## Arabidopsis thaliana CYP71B14 (Cytochrome P450 71B14)

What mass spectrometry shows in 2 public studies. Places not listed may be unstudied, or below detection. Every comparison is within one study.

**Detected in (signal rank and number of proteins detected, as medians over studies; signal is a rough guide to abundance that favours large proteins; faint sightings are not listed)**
• seed — no. 2300 of 7800 (1 study)

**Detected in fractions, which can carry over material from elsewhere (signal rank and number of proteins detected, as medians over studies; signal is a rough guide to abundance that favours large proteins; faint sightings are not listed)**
• seed, polysomes — no. 1300 of 6400 (1 study)
• seed, monosomes — no. 1500 of 6300 (1 study)

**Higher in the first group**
• Cvi-0 vs Col-0, imbibed seeds, monosomal fraction, in seeds of Arabidopsis thaliana accession Cvi-0 vs seeds of Arabidopsis thaliana accession Col-0: 17x (n=3)
• Cvi-0 vs Col-0, imbibed seeds, polysomal fraction, in seeds of Arabidopsis thaliana accession Cvi-0 vs seeds of Arabidopsis thaliana accession Col-0: 7x (n=3)

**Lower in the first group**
• imbibed (48 h) vs after-ripened seeds, monosomal fraction, in seeds of Arabidopsis thaliana accession Col-0: 8.5x (n=3)